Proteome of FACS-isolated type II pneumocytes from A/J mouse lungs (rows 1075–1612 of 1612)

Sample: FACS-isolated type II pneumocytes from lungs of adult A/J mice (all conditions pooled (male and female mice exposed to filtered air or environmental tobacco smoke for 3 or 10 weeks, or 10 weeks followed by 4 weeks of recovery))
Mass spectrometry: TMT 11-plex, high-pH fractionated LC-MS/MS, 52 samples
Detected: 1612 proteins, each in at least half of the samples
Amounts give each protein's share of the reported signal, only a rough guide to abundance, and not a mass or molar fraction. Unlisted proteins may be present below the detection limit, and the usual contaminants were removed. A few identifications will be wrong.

Pgm3: 77 ppm, found in 33 of 52; Dync1li1: 77 ppm, found in 44 of 52; Dynll2: 77 ppm, found in 30 of 52; Nomo1: 77 ppm; Cap1: 77 ppm, found in 45 of 52; Ddx6: 77 ppm, found in 33 of 52; Wdr81: 76 ppm; Rangap1: 76 ppm, found in 44 of 52; Atp2a2: 76 ppm, found in 41 of 52; Lpcat1: 76 ppm, found in 30 of 52; Tfrc: 76 ppm, found in 43 of 52; Coq7: 76 ppm, found in 32 of 52; Ralgapa2: 76 ppm, found in 33 of 52; Abcd3: 76 ppm, found in 32 of 52.
Reep6: 76 ppm, found in 26 of 52; Acot8: 75 ppm, found in 33 of 52; Lin7c: 75 ppm, found in 39 of 52; Acss3: 74 ppm, found in 33 of 52; Dnajc8: 74 ppm, found in 33 of 52; Nhsl3: 74 ppm, found in 44 of 52; Nudt12: 74 ppm, found in 33 of 52; Cyfip1: 74 ppm, found in 32 of 52; Ckb: 74 ppm, found in 35 of 52; Atp5mg: 73 ppm, found in 33 of 52; Atp6v1f: 73 ppm, found in 33 of 52; Plod3: 73 ppm, found in 42 of 52; Dpp3: 73 ppm, found in 33 of 52; Rab7a: 73 ppm, found in 27 of 52.
Clpx: 73 ppm, found in 33 of 52; Mdp1: 73 ppm, found in 32 of 52; Rsu1: 72 ppm, found in 33 of 52; Tppp: 72 ppm, found in 41 of 52; Cpne1: 72 ppm, found in 39 of 52; Nagk: 72 ppm, found in 33 of 52; Myl4: 72 ppm, found in 33 of 52; Ddt: 72 ppm, found in 48 of 52; Trnt1: 71 ppm, found in 30 of 52; Armc1: 71 ppm, found in 44 of 52; Rock1: 71 ppm, found in 33 of 52; Letm1: 70 ppm, found in 35 of 52; Pdlim2: 70 ppm, found in 39 of 52; Esrp2: 70 ppm, found in 43 of 52.
Farp1: 70 ppm, found in 33 of 52; Casp6: 70 ppm, found in 33 of 52; Ube2v1: 70 ppm; Mvd: 70 ppm, found in 44 of 52; Fahd1: 70 ppm, found in 33 of 52; Timm9: 69 ppm, found in 41 of 52; Hspa4l: 69 ppm, found in 30 of 52; Ppp1ca: 69 ppm; Cops4: 69 ppm, found in 33 of 52; Itgb1: 69 ppm, found in 33 of 52; Nfkb1: 69 ppm, found in 33 of 52; Vps33a: 69 ppm, found in 41 of 52; Plaa: 68 ppm, found in 44 of 52; Ctnnbl1: 68 ppm, found in 34 of 52.
Taok3: 68 ppm, found in 33 of 52; Sacm1l: 68 ppm, found in 44 of 52; Slirp: 68 ppm, found in 33 of 52; Chchd3: 68 ppm, found in 33 of 52; Mcu: 68 ppm, found in 33 of 52; Atg2b: 68 ppm, found in 33 of 52; Cdc42bpb: 68 ppm, found in 43 of 52; Ppp3ca: 68 ppm, found in 32 of 52; Rexo2: 68 ppm, found in 33 of 52; Pnpt1: 68 ppm, found in 33 of 52; Hp1bp3: 68 ppm, found in 32 of 52; Myg1: 68 ppm, found in 33 of 52; Lta4h: 68 ppm, found in 33 of 52; Nenf: 68 ppm, found in 41 of 52.
Tomm70: 68 ppm, found in 43 of 52; Wasl: 67 ppm, found in 42 of 52; Gcn1: 67 ppm, found in 33 of 52; Cyp51a1: 67 ppm, found in 41 of 52; Hsph1: 67 ppm, found in 33 of 52; Ap2m1: 67 ppm, found in 41 of 52; Dnaja4: 66 ppm, found in 44 of 52; Arl8b: 66 ppm, found in 41 of 52; Cth: 66 ppm, found in 30 of 52; Chmp2a: 66 ppm, found in 43 of 52; Hars1: 66 ppm, found in 47 of 52; Fech: 66 ppm, found in 33 of 52; Bltp3b: 65 ppm, found in 38 of 52; Dlg1: 65 ppm, found in 33 of 52.
Snx6: 65 ppm, found in 26 of 52; Ager: 65 ppm, found in 33 of 52; Bzw1: 64 ppm, found in 28 of 52; Dpep1: 64 ppm, found in 33 of 52; Rsph9: 64 ppm, found in 33 of 52; Ppih: 63 ppm, found in 33 of 52; Rnf181: 63 ppm, found in 33 of 52; Ubqln1: 63 ppm, found in 33 of 52; Cops2: 63 ppm, found in 33 of 52; Mtco2: 63 ppm, found in 33 of 52; Ncln: 63 ppm, found in 44 of 52; Cdk11b: 63 ppm, found in 37 of 52; Gyg1: 63 ppm, found in 33 of 52; Cpne3: 62 ppm, found in 39 of 52.
Strap: 62 ppm, found in 31 of 52; Atl3: 62 ppm, found in 43 of 52; Dock1: 62 ppm, found in 33 of 52; Bpnt1: 62 ppm, found in 44 of 52; Lamc1: 62 ppm, found in 33 of 52; Celf2: 62 ppm, found in 38 of 52; Usp9x: 62 ppm, found in 33 of 52; Mad1l1: 61 ppm, found in 39 of 52; H1-5: 61 ppm, found in 33 of 52; Psmb3: 61 ppm, found in 33 of 52; Grhpr: 61 ppm, found in 33 of 52; Sh3glb1: 61 ppm, found in 33 of 52; Tecr: 61 ppm, found in 44 of 52; Ttc1: 61 ppm, found in 33 of 52.
Ass1: 61 ppm, found in 33 of 52; Cul5: 61 ppm, found in 44 of 52; Kras: 61 ppm, found in 41 of 52; Gmppa: 61 ppm, found in 43 of 52; Mtx2: 60 ppm, found in 33 of 52; Galnt2: 60 ppm, found in 33 of 52; Afdn: 60 ppm, found in 43 of 52; Acyp2: 60 ppm, found in 33 of 52; Timm50: 60 ppm, found in 41 of 52; Atp5f1d: 60 ppm, found in 50 of 52; Bcas2: 60 ppm, found in 35 of 52; Nup50: 59 ppm, found in 33 of 52; Tpp2: 59 ppm, found in 30 of 52; Ptpn23: 59 ppm, found in 44 of 52.
Nedd4: 59 ppm, found in 44 of 52; Hspa1a/Hspa1b: 59 ppm, found in 44 of 52; Apoe: 59 ppm, found in 44 of 52; Pkn1: 59 ppm, found in 44 of 52; Pygl: 59 ppm, found in 40 of 52; Rap1a: 59 ppm, found in 33 of 52; Acy1: 58 ppm, found in 32 of 52; Qdpr: 58 ppm, found in 32 of 52; Bckdk: 58 ppm, found in 33 of 52; Gnai2: 58 ppm, found in 40 of 52; Copb1: 58 ppm, found in 32 of 52; Sec24c: 57 ppm, found in 33 of 52; Pon2: 57 ppm, found in 37 of 52; Golga2: 57 ppm, found in 42 of 52.
Pdcd5: 57 ppm, found in 47 of 52; Colgalt1: 57 ppm, found in 33 of 52; Dynlrb1: 57 ppm, found in 41 of 52; Pabpn1: 57 ppm, found in 48 of 52; U2af1: 57 ppm, found in 33 of 52; Ndufa13: 57 ppm, found in 44 of 52; Rab6a/Rab6b: 56 ppm, found in 29 of 52; Wrnip1: 56 ppm, found in 44 of 52; Abi1: 56 ppm, found in 29 of 52; Npc1: 56 ppm, found in 33 of 52; Gsta1/Gsta2: 56 ppm, found in 43 of 52; Rars1: 56 ppm, found in 33 of 52; Msra: 56 ppm, found in 33 of 52; Fam162a: 55 ppm, found in 33 of 52.
Endog: 55 ppm, found in 33 of 52; Aldh16a1: 55 ppm, found in 33 of 52; Fcho2: 55 ppm, found in 33 of 52; Tkfc: 55 ppm, found in 44 of 52; Dctn3: 54 ppm, found in 33 of 52; Wfdc2: 54 ppm, found in 33 of 52; Atp8a1: 54 ppm, found in 34 of 52; Ywhah: 54 ppm, found in 34 of 52; H2-D1: 54 ppm, found in 44 of 52; Trappc3: 54 ppm, found in 30 of 52; Llgl2: 54 ppm, found in 33 of 52; Gfm1: 54 ppm, found in 32 of 52; Ifi35: 54 ppm, found in 33 of 52; Smarcb1: 54 ppm, found in 41 of 52.
Copg2: 53 ppm, found in 33 of 52; Ubl4a: 53 ppm, found in 33 of 52; Cog5: 53 ppm, found in 33 of 52; Eif3e: 52 ppm, found in 33 of 52; Rsph4a: 52 ppm, found in 33 of 52; Srsf9: 52 ppm, found in 33 of 52; Gnas: 52 ppm, found in 27 of 52; Stim1: 52 ppm, found in 33 of 52; Patj: 52 ppm, found in 34 of 52; Stxbp3: 52 ppm, found in 33 of 52; Clic4: 51 ppm, found in 30 of 52; Gmppb: 51 ppm, found in 41 of 52; Nudt8: 51 ppm, found in 33 of 52; Coa7: 51 ppm, found in 44 of 52.
Sptlc1: 51 ppm, found in 31 of 52; Txlna: 51 ppm, found in 32 of 52; Nbas: 51 ppm, found in 33 of 52; Cpq: 51 ppm, found in 33 of 52; Cpsf3: 50 ppm, found in 44 of 52; Znf326: 50 ppm, found in 33 of 52; Cmc1: 50 ppm, found in 42 of 52; Bcam: 50 ppm, found in 40 of 52; Zyx: 50 ppm, found in 33 of 52; Mrps23: 50 ppm, found in 33 of 52; Pacsin3: 49 ppm, found in 39 of 52; Pfas: 49 ppm, found in 34 of 52; Snap29: 49 ppm, found in 49 of 52; Cd2ap: 49 ppm, found in 33 of 52.
Dock7: 49 ppm, found in 28 of 52; Cpsf1: 49 ppm, found in 33 of 52; Psmb7: 49 ppm, found in 33 of 52; Srpra: 49 ppm, found in 43 of 52; Cfdp1: 49 ppm, found in 33 of 52; Psmd3: 49 ppm, found in 30 of 52; Ctsc: 48 ppm, found in 28 of 52; Lactb: 48 ppm, found in 43 of 52; Pi4k2b: 48 ppm, found in 30 of 52; Agr2: 48 ppm, found in 40 of 52; Rnmt: 48 ppm, found in 33 of 52; Nsfl1c: 48 ppm, found in 33 of 52; Rab10: 48 ppm, found in 35 of 52; Tnks1bp1: 48 ppm, found in 37 of 52.
Raly: 48 ppm, found in 30 of 52; Sec24b: 47 ppm, found in 33 of 52; Rbm15: 47 ppm, found in 41 of 52; Selenoh: 47 ppm, found in 44 of 52; Chchd10: 47 ppm, found in 44 of 52; Mrps28: 46 ppm, found in 33 of 52; Ide: 46 ppm, found in 33 of 52; Abcb7: 46 ppm, found in 33 of 52; Snrpe: 45 ppm, found in 40 of 52; Iscu: 45 ppm, found in 33 of 52; Rpl19: 45 ppm, found in 33 of 52; Ctsa: 45 ppm, found in 33 of 52; Gphn: 45 ppm, found in 30 of 52; Ankrd17: 45 ppm, found in 33 of 52.
Supt4h1b/Supt4h1a: 44 ppm, found in 33 of 52; Nudc: 44 ppm, found in 33 of 52; Tom1: 44 ppm, found in 44 of 52; Ccdc9: 44 ppm, found in 33 of 52; Ilkap: 44 ppm, found in 44 of 52; Metap2: 44 ppm, found in 29 of 52; Unc45a: 44 ppm, found in 33 of 52; Galk2: 44 ppm, found in 33 of 52; Mlf1: 44 ppm, found in 33 of 52; Psmc6: 44 ppm, found in 28 of 52; Pnkp: 43 ppm, found in 33 of 52; Fbp2: 43 ppm, found in 33 of 52; Ranbp2: 43 ppm, found in 33 of 52; Cdc42bpg: 43 ppm, found in 33 of 52.
Hbb-b1: 43 ppm, found in 32 of 52; Atg7: 43 ppm, found in 34 of 52; Cnot1: 43 ppm, found in 33 of 52; Pmm2: 43 ppm, found in 44 of 52; Vps4b: 43 ppm, found in 27 of 52; Myo5b: 43 ppm, found in 35 of 52; Eps8: 43 ppm, found in 42 of 52; Nucb1: 43 ppm, found in 33 of 52; Eogt: 43 ppm, found in 33 of 52; Nt5c3b: 42 ppm, found in 43 of 52; Stmn1: 42 ppm, found in 28 of 52; Bag6: 42 ppm, found in 28 of 52; Svil: 42 ppm, found in 32 of 52; Ppif: 42 ppm, found in 33 of 52.
Mindy1: 42 ppm, found in 33 of 52; S100a9: 42 ppm, found in 30 of 52; Eps8l2: 41 ppm, found in 33 of 52; Ptgr2: 41 ppm, found in 33 of 52; Ythdc1: 41 ppm, found in 33 of 52; Me2: 41 ppm, found in 30 of 52; Man2c1: 40 ppm, found in 39 of 52; Rpl38: 40 ppm, found in 33 of 52; Mmaa: 40 ppm, found in 26 of 52; Spag7: 40 ppm, found in 44 of 52; Irf2bp2: 40 ppm, found in 41 of 52; Fbxo4: 40 ppm, found in 43 of 52; Acot1: 40 ppm, found in 50 of 52; Adss2: 40 ppm, found in 28 of 52.
Chchd6: 40 ppm, found in 33 of 52; Rnf2: 40 ppm, found in 33 of 52; Eif2a: 39 ppm, found in 33 of 52; Gtf3c5: 39 ppm, found in 33 of 52; Trip11: 39 ppm, found in 33 of 52; Eml2: 39 ppm, found in 32 of 52; Arfgef2: 39 ppm, found in 30 of 52; Mpc1: 39 ppm, found in 29 of 52; Ptpn12: 38 ppm, found in 36 of 52; Ap3s2: 38 ppm, found in 33 of 52; Nsdhl: 38 ppm, found in 30 of 52; Triobp: 38 ppm, found in 33 of 52; Gatad2b: 38 ppm, found in 44 of 52; Gart: 38 ppm, found in 26 of 52.
Magt1: 37 ppm, found in 33 of 52; Usp15: 37 ppm, found in 33 of 52; Fxr2: 37 ppm, found in 33 of 52; Pmpca: 37 ppm, found in 34 of 52; Commd2: 37 ppm, found in 33 of 52; Shmt1: 36 ppm, found in 28 of 52; Atad3a: 36 ppm, found in 26 of 52; Tars1: 36 ppm, found in 33 of 52; Wars2: 36 ppm, found in 30 of 52; Atp6v0a1: 36 ppm, found in 30 of 52; Mrps26: 36 ppm, found in 30 of 52; Src/Yes1: 36 ppm, found in 32 of 52; Thoc3: 36 ppm, found in 44 of 52; Ssr1: 36 ppm, found in 30 of 52.
Otub1: 36 ppm, found in 33 of 52; Apip: 36 ppm, found in 33 of 52; Snrnp40: 36 ppm, found in 33 of 52; Hint1: 36 ppm, found in 32 of 52; Drg1: 36 ppm, found in 33 of 52; Grpel1: 35 ppm, found in 33 of 52; Fcsk: 35 ppm, found in 33 of 52; Ywhaq: 35 ppm, found in 29 of 52; Rps26: 35 ppm, found in 33 of 52; Ncbp2: 35 ppm, found in 33 of 52; Dpysl3: 35 ppm, found in 32 of 52; Pon1: 35 ppm, found in 41 of 52; Cyth1: 35 ppm, found in 41 of 52; Hprt1: 35 ppm, found in 34 of 52.
Nmt2: 35 ppm, found in 33 of 52; Pcbp2: 35 ppm, found in 33 of 52; Sh3glb2: 35 ppm, found in 31 of 52; Vps4a: 34 ppm, found in 32 of 52; Lonp2: 34 ppm, found in 33 of 52; Pgls: 34 ppm, found in 33 of 52; Entpd5: 34 ppm, found in 33 of 52; Hexim1: 34 ppm, found in 33 of 52; Scrib: 34 ppm, found in 31 of 52; Sirt2: 34 ppm, found in 33 of 52; Larp4: 33 ppm, found in 44 of 52; Arfgap1: 33 ppm, found in 33 of 52; Ap1m2: 33 ppm, found in 33 of 52; Rcn1: 33 ppm, found in 30 of 52.
Erlec1: 33 ppm, found in 30 of 52; Dpf2: 33 ppm, found in 33 of 52; Ufl1: 33 ppm, found in 33 of 52; Nmt1: 33 ppm, found in 35 of 52; Ola1: 33 ppm, found in 28 of 52; Pmvk: 32 ppm, found in 32 of 52; Slmap: 32 ppm, found in 44 of 52; Dennd4c: 32 ppm, found in 33 of 52; Ube2k: 32 ppm, found in 33 of 52; Mrpl43: 32 ppm, found in 33 of 52; Stk38l: 32 ppm, found in 31 of 52; Ccdc39: 32 ppm, found in 33 of 52; Tmem43: 32 ppm, found in 44 of 52; Dtd2: 32 ppm, found in 32 of 52.
Scrn2: 32 ppm, found in 33 of 52; Sorbs1: 32 ppm, found in 33 of 52; Hgs: 32 ppm, found in 30 of 52; Dpp7: 32 ppm, found in 33 of 52; Fn3krp: 31 ppm, found in 32 of 52; Serhl: 31 ppm, found in 26 of 52; Ckap4: 31 ppm, found in 29 of 52; Crnkl1: 31 ppm, found in 33 of 52; Pisd: 31 ppm, found in 30 of 52; Cert1: 31 ppm, found in 33 of 52; Eif6: 31 ppm, found in 44 of 52; Rbm17: 31 ppm, found in 34 of 52; Cdc37: 30 ppm, found in 33 of 52; Ppfibp1: 30 ppm, found in 32 of 52.
Chia: 30 ppm, found in 32 of 52; Ube2g1: 30 ppm, found in 31 of 52; Gfod2: 30 ppm, found in 33 of 52; Napa: 30 ppm, found in 33 of 52; Crym: 30 ppm, found in 44 of 52; Q91Z58 (Uncharacterized protein C6orf132 homolog): 30 ppm, found in 32 of 52; Usp7: 30 ppm, found in 36 of 52; Rhoa: 30 ppm, found in 26 of 52; Nup54: 30 ppm, found in 32 of 52; Thoc1: 29 ppm, found in 33 of 52; Septin9: 29 ppm, found in 31 of 52; Chmp4b: 29 ppm, found in 33 of 52; Cyp2b10: 29 ppm, found in 26 of 52; Ubap2l: 29 ppm, found in 28 of 52.
Ndufa7: 29 ppm, found in 30 of 52; Abcf1: 29 ppm, found in 33 of 52; Sf3b1: 29 ppm, found in 33 of 52; Dffa: 29 ppm, found in 33 of 52; Nqo1: 28 ppm, found in 37 of 52; Hacd3: 28 ppm, found in 33 of 52; Dpm1: 28 ppm, found in 36 of 52; Cygb: 28 ppm, found in 32 of 52; Psma5: 28 ppm, found in 33 of 52; Macf1: 28 ppm, found in 33 of 52; Bcl2l1: 28 ppm, found in 33 of 52; Hdhd5: 28 ppm, found in 33 of 52; Metap1: 28 ppm, found in 33 of 52; Rbm6: 28 ppm, found in 33 of 52.
Pfdn6: 28 ppm, found in 26 of 52; P33monox: 28 ppm, found in 33 of 52; Uqcrh: 28 ppm, found in 33 of 52; Mat2b: 28 ppm, found in 33 of 52; Afg3l2: 27 ppm, found in 33 of 52; Cope: 27 ppm, found in 26 of 52; Pycr3: 27 ppm, found in 26 of 52; Hpcal1/Hpca: 27 ppm, found in 32 of 52; Ranbp3: 27 ppm, found in 33 of 52; Arl2: 27 ppm, found in 33 of 52; Rab9a: 27 ppm, found in 37 of 52; Cdc73: 27 ppm, found in 27 of 52; Bsg: 27 ppm, found in 43 of 52; Adprs: 27 ppm, found in 42 of 52.
Mrpl12: 26 ppm, found in 33 of 52; Naprt: 26 ppm, found in 33 of 52; Prpf6: 26 ppm, found in 33 of 52; Rnf20: 26 ppm, found in 33 of 52; Dda1: 26 ppm, found in 33 of 52; Snf8: 26 ppm, found in 31 of 52; Sf3b6: 25 ppm, found in 32 of 52; Prpf4: 25 ppm, found in 33 of 52; Hk2: 25 ppm, found in 35 of 52; Gda: 25 ppm, found in 41 of 52; Pdlim5: 25 ppm, found in 30 of 52; Grb7: 25 ppm, found in 33 of 52; Dnajb11: 25 ppm, found in 44 of 52; Cfl2: 25 ppm, found in 46 of 52.
Bag3: 25 ppm, found in 37 of 52; Dcaf7: 24 ppm, found in 33 of 52; Usp47: 24 ppm, found in 40 of 52; Gorasp2: 24 ppm, found in 31 of 52; Nup88: 24 ppm, found in 33 of 52; Sec22b: 24 ppm, found in 33 of 52; Anks1a: 23 ppm, found in 32 of 52; Akt2: 23 ppm, found in 33 of 52; Rps24: 23 ppm, found in 38 of 52; Jpt2: 23 ppm, found in 32 of 52; Arf1/Arf3/Arf2: 23 ppm, found in 26 of 52; Chdh: 23 ppm, found in 33 of 52; Dynlrb2: 23 ppm, found in 33 of 52; Swap70: 22 ppm, found in 32 of 52.
Bdh1: 22 ppm, found in 33 of 52; Blvra: 22 ppm, found in 33 of 52; Cad: 22 ppm, found in 33 of 52; Dhodh: 22 ppm, found in 33 of 52; Trappc8: 22 ppm, found in 32 of 52; Lbr: 22 ppm, found in 28 of 52; Irf2bpl: 22 ppm, found in 33 of 52; Ago1: 22 ppm, found in 30 of 52; Exosc7: 22 ppm, found in 41 of 52; Ngp: 22 ppm, found in 33 of 52; Pik3r4: 21 ppm, found in 41 of 52; Fdx1: 21 ppm, found in 28 of 52; Adss1: 21 ppm, found in 32 of 52; Ptbp3: 21 ppm, found in 33 of 52.
Leo1: 21 ppm, found in 26 of 52; Dnpep: 21 ppm, found in 27 of 52; Myo5c: 21 ppm, found in 39 of 52; Chmp1b1: 21 ppm, found in 30 of 52; Akr1e2: 21 ppm, found in 28 of 52; Eif3m: 21 ppm, found in 33 of 52; Stard5: 20 ppm, found in 32 of 52; Eif3g: 20 ppm, found in 33 of 52; Rpl24: 20 ppm, found in 33 of 52; Rragc: 20 ppm, found in 33 of 52; Epdr1: 20 ppm, found in 41 of 52; Cobll1: 20 ppm, found in 32 of 52; Plin3: 20 ppm, found in 33 of 52; Ctps2: 20 ppm, found in 33 of 52.
Dctn5: 20 ppm, found in 33 of 52; Rbm22: 20 ppm, found in 30 of 52; Lsm4: 19 ppm, found in 30 of 52; Fyco1: 19 ppm, found in 27 of 52; Phgdh: 19 ppm, found in 33 of 52; Sdf4: 19 ppm, found in 39 of 52; B4galnt1: 19 ppm, found in 33 of 52; Wipf2: 19 ppm, found in 30 of 52; Gsdmd: 18 ppm, found in 33 of 52; Acox3: 18 ppm, found in 33 of 52; Mrpl11: 18 ppm, found in 30 of 52; Smarce1: 18 ppm, found in 33 of 52; Q8VE95 (UPF0598 protein C8orf82 homolog): 18 ppm, found in 33 of 52; Dcaf11: 18 ppm, found in 33 of 52.
Anxa8: 18 ppm, found in 36 of 52; Sgta: 18 ppm, found in 28 of 52; Alg2: 18 ppm, found in 33 of 52; Tsnax: 17 ppm, found in 31 of 52; Edf1: 17 ppm, found in 26 of 52; Fxr1: 17 ppm, found in 28 of 52; Ndufb7: 17 ppm, found in 33 of 52; Slc12a2: 17 ppm, found in 26 of 52; Sh3gl1: 17 ppm, found in 33 of 52; Ndufaf3: 17 ppm, found in 34 of 52; Ptpa: 17 ppm, found in 30 of 52; Prxl2a: 17 ppm, found in 28 of 52; Ppp2r5d: 17 ppm, found in 28 of 52; Yars2: 17 ppm, found in 33 of 52.
Stx16: 16 ppm, found in 32 of 52; Vps11: 16 ppm, found in 28 of 52; Prcc: 16 ppm, found in 33 of 52; Grb2: 16 ppm, found in 26 of 52; S100a11: 16 ppm, found in 33 of 52; Nudcd1: 16 ppm, found in 33 of 52; Pafah1b2: 15 ppm, found in 39 of 52; Khdrbs1: 15 ppm, found in 32 of 52; Cpsf6: 15 ppm, found in 33 of 52; Ppp1cc: 15 ppm, found in 33 of 52; Yap1: 15 ppm, found in 31 of 52; Rtn4: 14 ppm, found in 27 of 52; Nbeal1: 14 ppm, found in 33 of 52; Plod1: 14 ppm, found in 33 of 52.
Cebpa: 14 ppm, found in 33 of 52; Mob4: 14 ppm, found in 33 of 52; Tnxb: 14 ppm, found in 33 of 52; Snu13: 13 ppm, found in 33 of 52; Rbm47: 13 ppm, found in 35 of 52; Coasy: 13 ppm, found in 32 of 52; Sec61b: 13 ppm, found in 33 of 52; Adprh: 13 ppm, found in 26 of 52; Nedd4l: 12 ppm, found in 26 of 52; Chmp2b: 12 ppm, found in 33 of 52; Chp1: 12 ppm, found in 27 of 52; Hnrnpll: 12 ppm, found in 30 of 52; Adi1: 12 ppm, found in 27 of 52; Akr1b10: 12 ppm, found in 32 of 52.
Rab27b: 12 ppm, found in 31 of 52; Ppp1r2: 11 ppm, found in 33 of 52; Zhx2: 11 ppm, found in 33 of 52; Phf24: 11 ppm, found in 28 of 52; Larp4b: 11 ppm, found in 26 of 52; Rab5c: 11 ppm, found in 30 of 52; Aip: 10 ppm, found in 33 of 52; Emc3: 10 ppm, found in 30 of 52; Eps8l1: 9.9 ppm, found in 28 of 52; Wdr18: 9.9 ppm, found in 33 of 52; Nup205: 9.9 ppm, found in 30 of 52; Hykk: 9.4 ppm, found in 33 of 52; Exosc4: 9.1 ppm, found in 32 of 52; Tars3: 8.9 ppm, found in 33 of 52.
Smarca4: 8.3 ppm, found in 28 of 52; Tprg1l: 8 ppm, found in 33 of 52; Lrg1: 7.8 ppm, found in 31 of 52; Lyplal1: 7.3 ppm, found in 30 of 52; Chordc1: 7 ppm, found in 26 of 52; Eif2b5: 6.9 ppm, found in 26 of 52; Sepsecs: 6.9 ppm, found in 36 of 52; Ncoa5: 6.7 ppm, found in 33 of 52; Igf2r: 6.6 ppm, found in 26 of 52; Ssr4: 6.4 ppm, found in 32 of 52; Vps52: 6.2 ppm, found in 32 of 52; Tsg101: 6 ppm, found in 33 of 52; Fgf1: 6 ppm, found in 28 of 52; Ift140: 5.5 ppm, found in 33 of 52.
Blmh: 5 ppm, found in 30 of 52; Ppp1cb: 4.5 ppm, found in 31 of 52; Cpped1: 4 ppm, found in 37 of 52; Epb41l2: 3.7 ppm, found in 33 of 52; Plp2: 3.5 ppm, found in 27 of 52; Ipo7: 1.7 ppm, found in 29 of 52.